**Homo sapiens PiggyBac transposable element-derived protein 3 (PGBD3)**

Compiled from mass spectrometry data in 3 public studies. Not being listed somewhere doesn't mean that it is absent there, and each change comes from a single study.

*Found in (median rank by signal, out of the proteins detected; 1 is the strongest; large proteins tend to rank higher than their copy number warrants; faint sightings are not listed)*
  valve interstitial cells: no. 4400 of 7600 (1 study)
  OVCAR-3 cells: no. 5900 of 8700 (2 studies, 4900 to 6900)

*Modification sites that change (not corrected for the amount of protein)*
  S86 phosphorylation (Q8N328): 10% serum (10 min) vs untreated, in human DLD-1 cells: 1.7x lower (n=4)
  S86 phosphorylation (Q8N328): 10% serum (10 min) vs untreated, in human ML-1 cells: 2.8x lower (n=4)
  T93 phosphorylation (Q8N328): 10% serum (10 min) vs untreated, in human ML-1 cells: 16x lower (n=4)